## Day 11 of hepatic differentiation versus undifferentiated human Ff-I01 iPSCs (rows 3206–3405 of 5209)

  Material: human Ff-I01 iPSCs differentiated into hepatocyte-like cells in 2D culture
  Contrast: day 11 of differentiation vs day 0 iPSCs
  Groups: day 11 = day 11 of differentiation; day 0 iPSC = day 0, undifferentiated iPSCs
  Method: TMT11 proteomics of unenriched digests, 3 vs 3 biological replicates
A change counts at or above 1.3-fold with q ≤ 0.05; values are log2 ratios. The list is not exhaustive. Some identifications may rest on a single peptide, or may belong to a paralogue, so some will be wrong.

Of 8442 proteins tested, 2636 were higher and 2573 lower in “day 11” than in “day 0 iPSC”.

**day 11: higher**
  SLMAP (Sarcolemmal membrane-associated protein)	+1.0, q=0.0004
  SLC25A5 (ADP/ATP translocase 2)	+1.0, q=0.001
  RECK (Reversion-inducing cysteine-rich protein with Kazal motifs)	+1.0, q=0.02
  ZBTB7B (Zinc finger and BTB domain-containing protein 7B)	+1.0, q=0.02
  MAN2B1 (Lysosomal alpha-mannosidase)	+1.0, q=0.0003
  SNTB1 (Beta-1-syntrophin)	+1.0, q=0.0003
  ZNF740 (Zinc finger protein 740)	+1.0, q=0.008
  LRP4 (Low-density lipoprotein receptor-related protein 4)	+1.0, q=0.007
  ZBTB43 (Zinc finger and BTB domain-containing protein 43)	+1.0, q=0.004
  UGGT2 (UDP-glucose:glycoprotein glucosyltransferase 2)	+1.0, q=0.002
  PRDX4 (Peroxiredoxin-4)	+1.0, q=0.0006
  COX19 (Cytochrome c oxidase assembly protein COX19)	+1.0, q=0.001
  TPM3 (Tropomyosin alpha-3 chain)	+1.0, q=0.0002
  ATP5F1EP2 (ATP synthase subunit epsilon-like protein, mitochondrial)	+1.0, q=0.005
  MST1 (Hepatocyte growth factor-like protein)	+1.0, q=0.03
  NHERF1 (Na(+)/H(+) exchange regulatory cofactor NHE-RF1)	+1.0, q=0.0005
  MCEE (Methylmalonyl-CoA epimerase, mitochondrial)	+1.0, q=0.002
  PARP16 (Protein mono-ADP-ribosyltransferase PARP16)	+1.0, q=0.03
  NUS1 (Dehydrodolichyl diphosphate synthase complex subunit NUS1)	+1.0, q=0.002
  PROSER2 (Proline and serine-rich protein 2)	+1.0, q=0.005
  PID1 (PTB-containing, cubilin and LRP1-interacting protein)	+1.0, q=0.01
  TMEM106B (Transmembrane protein 106B)	+1.0, q=0.002
  E2F3 (Transcription factor E2F3)	+1.0, q=0.007
  ARHGEF17 (Rho guanine nucleotide exchange factor 17)	+1.0, q=0.02
  DAGLA (Diacylglycerol lipase-alpha)	+1.0, q=0.004
  SLC27A1 (Long-chain fatty acid transport protein 1)	+1.0, q=0.002
  TP53I11 (Tumor protein p53-inducible protein 11)	+1.0, q=0.0006
  RAB27A (Ras-related protein Rab-27A)	+1.0, q=0.001
  JTB (Protein JTB)	+1.0, q=0.003
  ZKSCAN4 (Zinc finger protein with KRAB and SCAN domains 4)	+1.0, q=0.02
  PDK2 ([Pyruvate dehydrogenase (acetyl-transferring)] kinase isozyme 2, mitochondrial)	+1.0, q=0.03
  MED13L (Mediator of RNA polymerase II transcription subunit 13-like)	+1.0, q=0.006
  ALG12 (Dol-P-Man:Man(7)GlcNAc(2)-PP-Dol alpha-1,6-mannosyltransferase)	+1.0, q=0.01
  PPM1H (Protein phosphatase 1H)	+1.0, q=0.005
  SPCS3 (Signal peptidase complex subunit 3)	+1.0, q=0.0006
  CHDH (Choline dehydrogenase, mitochondrial)	+1.0, q=0.0008
  GOSR1 (Golgi SNAP receptor complex member 1)	+1.0, q=0.003
  SPRING1 (SREBP regulating gene protein)	+1.0, q=0.04
  SLC25A15 (Mitochondrial ornithine transporter 1)	+1.0, q=0.002
  CLDN3 (Claudin-3)	+1.0, q=0.01
  ESRP2 (Epithelial splicing regulatory protein 2)	+1.0, q=0.0007
  FNDC1 (Fibronectin type III domain-containing protein 1)	+1.0, q=0.04
  ACOX1 (Peroxisomal acyl-coenzyme A oxidase 1)	+1.0, q=0.0008
  MAP7D1 (MAP7 domain-containing protein 1)	+1.0, q=0.001
  B3GALT6 (Beta-1,3-galactosyltransferase 6)	+1.0, q=0.002
  HIBADH (3-hydroxyisobutyrate dehydrogenase, mitochondrial)	+1.0, q=0.0003
  CAMLG (Guided entry of tail-anchored proteins factor CAMLG)	+1.0, q=0.001
  SLC25A13 (Electrogenic aspartate/glutamate antiporter SLC25A13, mitochondrial)	+1.0, q=0.0003
  SLC30A5 (Proton-coupled zinc antiporter SLC30A5)	+1.0, q=0.006
  ODR4 (Protein odr-4 homolog)	+1.0, q=0.0004
  AMOTL2 (Angiomotin-like protein 2)	+1.0, q=0.003
  SLC25A10 (Mitochondrial dicarboxylate carrier)	+1.0, q=0.002
  PLD2 (Phospholipase D2)	+1.0, q=0.0007
  CLK1 (Dual specificity protein kinase CLK1)	+1.0, q=0.004
  SCAMP4 (Secretory carrier-associated membrane protein 4)	+1.0, q=0.002
  GOLM1 (Golgi membrane protein 1)	+1.0, q=0.002
  PRDX3 (Thioredoxin-dependent peroxide reductase, mitochondrial)	+1.0, q=0.002
  GAB2 (GRB2-associated-binding protein 2)	+1.0, q=0.007
  MTCH1 (Mitochondrial carrier homolog 1)	+1.0, q=0.0008
  FAM13A (Protein FAM13A)	+1.0, q=0.02
  RFLNA (Refilin-A)	+1.0, q=0.004
  ZNF638 (Zinc finger protein 638)	+1.0, q=0.0005
  CACNG6 (Voltage-dependent calcium channel gamma-6 subunit)	+1.0, q=0.0006
  CSGALNACT2 (Chondroitin sulfate N-acetylgalactosaminyltransferase 2)	+1.0, q=0.009
  GDAP2 (Ganglioside-induced differentiation-associated protein 2)	+1.0, q=0.0008
  GATD3 (Glutamine amidotransferase-like class 1 domain-containing protein 3, mitochondrial)	+1.0, q=0.0008
  ENDOD1 (Endonuclease domain-containing 1 protein)	+1.0, q=0.03
  MRPS12 (Small ribosomal subunit protein uS12m)	+1.0, q=0.002
  GPAT4 (Glycerol-3-phosphate acyltransferase 4)	+1.0, q=0.01
  ADGRG6 (Adhesion G-protein coupled receptor G6)	+1.0, q=0.05
  MIPOL1 (Mirror-image polydactyly gene 1 protein)	+1.0, q=0.008
  RASA4B (Ras GTPase-activating protein 4)	+1.0, q=0.005
  TOM1L2 (TOM1-like protein 2)	+1.0, q=0.002
  ADAMTS7 (A disintegrin and metalloproteinase with thrombospondin motifs 7)	+1.0, q=0.01
  RAB5IF (GEL complex subunit OPTI)	+1.0, q=0.005
  EDEM2 (alpha-1,2-Mannosidase)	+1.0, q=0.02
  ABCC2 (ATP-binding cassette sub-family C member 2)	+1.0, q=0.01
  VTI1A (Vesicle transport through interaction with t-SNAREs homolog 1A)	+1.0, q=0.003
  ATP13A2 (Polyamine-transporting ATPase 13A2)	+1.0, q=0.006
  SORBS3 (Vinexin)	+1.0, q=0.0008
  ALG2 (Alpha-1,3/1,6-mannosyltransferase ALG2)	+1.0, q=0.0006
  STXBP2 (Syntaxin-binding protein 2)	+1.0, q=0.02
  ADD1 (Alpha-adducin)	+1.0, q=0.0004
  ESCO1 (N-acetyltransferase ESCO1)	+1.0, q=0.03
  SS18L1 (Calcium-responsive transactivator)	+1.0, q=0.002
  GCAT (2-amino-3-ketobutyrate coenzyme A ligase, mitochondrial)	+1.0, q=0.006
  COPG1 (Coatomer subunit gamma-1)	+1.0, q=0.0005
  ASRGL1 (Isoaspartyl peptidase/L-asparaginase)	+1.0, q=0.002
  WDFY3 (WD repeat and FYVE domain-containing protein 3)	+1.0, q=0.006
  RAB11FIP5 (Rab11 family-interacting protein 5)	+1.0, q=0.002
  ACBD3 (Golgi resident protein GCP60)	+1.0, q=0.0006
  EPHX2 (Bifunctional epoxide hydrolase 2)	+1.0, q=0.003
  FAM171A1 (Protein FAM171A1)	+1.0, q=0.02
  FKBP10 (Peptidyl-prolyl cis-trans isomerase FKBP10)	+1.0, q=0.0004
  RADIL (Ras-associating and dilute domain-containing protein)	+1.0, q=0.02
  VIM (Vimentin)	+1.0, q=0.01
  ATP11A (Phospholipid-transporting ATPase)	+1.0, q=0.0007
  SCP2 (Sterol carrier protein 2)	+1.0, q=0.0005
  ZNF768 (Zinc finger protein 768)	+1.0, q=0.005
  TMEM128 (Transmembrane protein 128)	+1.0, q=0.003

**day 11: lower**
  F8A1 (40-kDa huntingtin-associated protein)	-0.8, q=0.003
  GCN1 (Stalled ribosome sensor GCN1)	-0.8, q=0.0006
  CACNA2D1 (Voltage-dependent calcium channel subunit alpha-2/delta-1)	-0.8, q=0.006
  KLHL7 (Kelch-like protein 7)	-0.8, q=0.0008
  KPNA4 (Importin subunit alpha-3)	-0.8, q=0.0006
  MAP2K7 (Dual specificity mitogen-activated protein kinase kinase 7)	-0.8, q=0.002
  CNN2 (Calponin)	-0.8, q=0.001
  MGMT (Methylated-DNA--protein-cysteine methyltransferase)	-0.8, q=0.004
  EEF1D (Elongation factor 1-delta)	-0.8, q=0.002
  RPS20 (Small ribosomal subunit protein uS10)	-0.8, q=0.01
  USP19 (Ubiquitin carboxyl-terminal hydrolase 19)	-0.8, q=0.001
  OGDHL (2-oxoglutarate dehydrogenase-like, mitochondrial)	-0.8, q=0.01
  BCOR (BCL-6 corepressor)	-0.8, q=0.009
  CAB39 (Calcium-binding protein 39)	-0.8, q=0.002
  PDCL (Phosducin-like protein)	-0.8, q=0.002
  TYSND1 (Peroxisomal leader peptide-processing protease)	-0.8, q=0.02
  EIF3I (Eukaryotic translation initiation factor 3 subunit I)	-0.8, q=0.0006
  RNF31 (E3 ubiquitin-protein ligase RNF31)	-0.8, q=0.007
  TAGLN (Transgelin)	-0.8, q=0.004
  GMEB2 (Glucocorticoid modulatory element-binding protein 2)	-0.8, q=0.003
  OPLAH (5-oxoprolinase)	-0.8, q=0.002
  PDCD4 (Programmed cell death protein 4)	-0.8, q=0.004
  RPUSD2 (Pseudouridylate synthase RPUSD2)	-0.8, q=0.006
  KRT7 (Keratin, type II cytoskeletal 7)	-0.8, q=0.02
  KIAA0930 (Uncharacterized protein KIAA0930)	-0.8, q=0.007
  FLVCR1 (Choline/ethanolamine transporter FLVCR1)	-0.8, q=0.001
  OTUD4 (OTU domain-containing protein 4)	-0.8, q=0.002
  KDM2B (Lysine-specific demethylase 2B)	-0.8, q=0.006
  EIF3F (Eukaryotic translation initiation factor 3 subunit F)	-0.8, q=0.0007
  NPM3 (Nucleoplasmin-3)	-0.8, q=0.004
  STXBP1 (Syntaxin-binding protein 1)	-0.8, q=0.001
  RPS26 (Small ribosomal subunit protein eS26)	-0.8, q=0.0007
  RFK (Riboflavin kinase)	-0.8, q=0.007
  MITD1 (MIT domain-containing protein 1)	-0.8, q=0.003
  RPS4X (Small ribosomal subunit protein eS4, X isoform)	-0.8, q=0.002
  TFCP2 (Alpha-globin transcription factor CP2)	-0.8, q=0.001
  ALDH9A1 (4-trimethylaminobutyraldehyde dehydrogenase)	-0.8, q=0.0005
  USP24 (Ubiquitin carboxyl-terminal hydrolase 24)	-0.8, q=0.002
  AKAP12 (A-kinase anchor protein 12)	-0.8, q=0.001
  NANP (N-acylneuraminate-9-phosphatase)	-0.8, q=0.007
  JARID2 (Protein Jumonji)	-0.8, q=0.005
  RBBP4 (Histone-binding protein RBBP4)	-0.8, q=0.002
  PLCB4 (1-phosphatidylinositol 4,5-bisphosphate phosphodiesterase beta-4)	-0.8, q=0.02
  CEBPB (CCAAT/enhancer-binding protein beta)	-0.8, q=0.02
  MTERF3 (Transcription termination factor 3, mitochondrial)	-0.8, q=0.002
  SNX12 (Sorting nexin-12)	-0.8, q=0.0006
  PPIL1 (Peptidyl-prolyl cis-trans isomerase-like 1)	-0.8, q=0.0007
  MYO5C (Unconventional myosin-Vc)	-0.8, q=0.04
  APEX1 (DNA repair nuclease/redox regulator APEX1)	-0.8, q=0.002
  PKM (Pyruvate kinase PKM)	-0.8, q=0.01
  DICER1 (Endoribonuclease Dicer)	-0.8, q=0.001
  GMPPB (Mannose-1-phosphate guanylyltransferase catalytic subunit beta)	-0.8, q=0.002
  BIRC6 (Dual E2 ubiquitin-conjugating enzyme/E3 ubiquitin-protein ligase BIRC6)	-0.8, q=0.004
  ATAD2 (ATPase family AAA domain-containing protein 2)	-0.8, q=0.002
  AIP (AH receptor-interacting protein)	-0.8, q=0.001
  EIF5 (Eukaryotic translation initiation factor 5)	-0.8, q=0.0007
  TAB1 (TGF-beta-activated kinase 1 and MAP3K7-binding protein 1)	-0.8, q=0.001
  RACK1 (Small ribosomal subunit protein RACK1)	-0.8, q=0.001
  GCOM2 (Putative GRINL1B complex locus protein 2)	-0.8, q=0.005
  LMO4 (LIM domain transcription factor LMO4)	-0.8, q=0.008
  DUSP12 (Dual specificity protein phosphatase 12)	-0.8, q=0.002
  CWC27 (Spliceosome-associated protein CWC27 homolog)	-0.8, q=0.001
  TCEAL5 (Transcription elongation factor A protein-like 5)	-0.8, q=0.02
  GOT2 (Aspartate aminotransferase, mitochondrial)	-0.8, q=0.0009
  RPLP0 (Large ribosomal subunit protein uL10)	-0.8, q=0.001
  SAV1 (Protein salvador homolog 1)	-0.8, q=0.009
  ADK (Adenosine kinase)	-0.8, q=0.003
  TUBGCP5 (Gamma-tubulin complex component 5)	-0.8, q=0.01
  GTPBP2 (GTP-binding protein 2)	-0.8, q=0.01
  CAP1 (Adenylyl cyclase-associated protein 1)	-0.8, q=0.001
  AASS (Alpha-aminoadipic semialdehyde synthase, mitochondrial)	-0.8, q=0.003
  CDC37 (Hsp90 co-chaperone Cdc37)	-0.8, q=0.001
  ITSN1 (Intersectin-1)	-0.8, q=0.0009
  UBXN1 (UBX domain-containing protein 1)	-0.8, q=0.003
  HEATR6 (HEAT repeat-containing protein 6)	-0.8, q=0.002
  TPI1 (Triosephosphate isomerase)	-0.8, q=0.002
  KCTD15 (BTB/POZ domain-containing protein KCTD15)	-0.8, q=0.003
  CASP2 (Caspase-2)	-0.8, q=0.01
  TRIM36 (E3 ubiquitin-protein ligase TRIM36)	-0.8, q=0.007
  METAP1 (Methionine aminopeptidase 1)	-0.8, q=0.0008
  OSBPL3 (Oxysterol-binding protein-related protein 3)	-0.8, q=0.01
  KIFC1 (Kinesin-like protein KIFC1)	-0.8, q=0.002
  ULK3 (Serine/threonine-protein kinase ULK3)	-0.8, q=0.009
  SIK3 (Serine/threonine-protein kinase SIK3)	-0.8, q=0.04
  ABR (Active breakpoint cluster region-related protein)	-0.8, q=0.05
  TAGLN3 (Transgelin-3)	-0.8, q=0.03
  MAP4K4 (Mitogen-activated protein kinase kinase kinase kinase 4)	-0.8, q=0.03
  NCK1 (SH2/SH3 adapter protein NCK1)	-0.8, q=0.003
  WASHC5 (WASH complex subunit 5)	-0.8, q=0.001
  MSN (Moesin)	-0.8, q=0.0006
  PKN1 (Serine/threonine-protein kinase N1)	-0.8, q=0.005
  HAUS3 (HAUS augmin-like complex subunit 3)	-0.8, q=0.002
  STRBP (Spermatid perinuclear RNA-binding protein)	-0.8, q=0.0007
  SWAP70 (Switch-associated protein 70)	-0.8, q=0.03
  PIBF1 (Progesterone-induced-blocking factor 1)	-0.8, q=0.004
  WIPI2 (WD repeat domain phosphoinositide-interacting protein 2)	-0.8, q=0.006
  ALF (Stonin-1)	-0.8, q=0.01
  PPP1CC (Serine/threonine-protein phosphatase)	-0.8, q=0.001
  RPS18 (Small ribosomal subunit protein uS13)	-0.8, q=0.003
  PCIF1 (mRNA (2'-O-methyladenosine-N(6)-)-methyltransferase)	-0.8, q=0.007